# Negative-ion metabolite differences between white- and orange-fleshed loquat (Eriobotrya japonica) cultivars

Fruits from white-fleshed and orange-fleshed loquat cultivars were freeze-dried and profiled by widely targeted UPLC-MS/MS in negative ion mode. The groups are natural cultivar classes rather than treatments. White flesh is tied to variation in phytoene synthase 2A, which limits carotenoid production.

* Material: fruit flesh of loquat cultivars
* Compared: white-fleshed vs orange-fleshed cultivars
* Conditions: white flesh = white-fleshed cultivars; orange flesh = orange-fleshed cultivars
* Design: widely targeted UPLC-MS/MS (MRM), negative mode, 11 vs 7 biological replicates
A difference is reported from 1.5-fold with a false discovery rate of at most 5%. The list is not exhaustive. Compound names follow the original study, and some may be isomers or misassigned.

Of 549 compounds tested, 11 were higher and 16 lower in “white flesh” than in “orange flesh”.

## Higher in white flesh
* Glucosyl 2,3-dihydroxy-2-methylbutanoic acid: 7.3×
* Malic acid 1-O-glucoside: 4.1×
* Homovanillic acid: 3.8×
* Rhamnosyl-gentisic acid-5-O-glucoside: 3.1×
* Phloretin: 2.3×
* Aucubin: 2×
* Orotic acid: 1.7×
* Uracil: 1.6×
* Citric acid: 1.5×
* Itaconic acid: 1.5×
* Citramalic acid: 1.5×

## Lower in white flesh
* Glucosyl 9-hydroxy-3-methyldec-2-enoic acid: 5.4×
* 1-O-Glucopyranosylamplexine: 5.2×
* Uric acid: 4.6×
* 2-Deoxyribose 1-phosphate: 4×
* S-Ribosylhomocysteine: 3.7×
* Roseoside: 3.5×
* 2-Hydroxy-9,12,15-octadecatrienoic acid: 3×
* Dihydropenstemide: 2.6×
* 3-O-p-Coumaroylquinic acid O-glucoside: 2.4×
* 3-Isopropylmalic acid (tentative): 2.4×
* 2-Propylmalic acid (tentative): 2.3×
* 3'-Adenylic acid: 2.3×
* Ribulose 5-phosphate: 2.2×
* Uridine: 2.1×
* 4-O-(3'-O-alpha-D-Glucopyranosyl)caffeoylquinic acid: 2×
* 5-(2-Hydroxyethyl)-2-O-glucosylphenol (tentative): 2×

Roseoside, a C13 norisoprenoid glycoside that derives from carotenoid cleavage, is lower in white flesh. Nucleotide turnover products such as uric acid, 2-deoxyribose 1-phosphate, S-ribosylhomocysteine and uridine are also lower. Citric and citramalic acid are modestly higher; because the groups are different cultivars, background genetic differences contribute alongside flesh colour.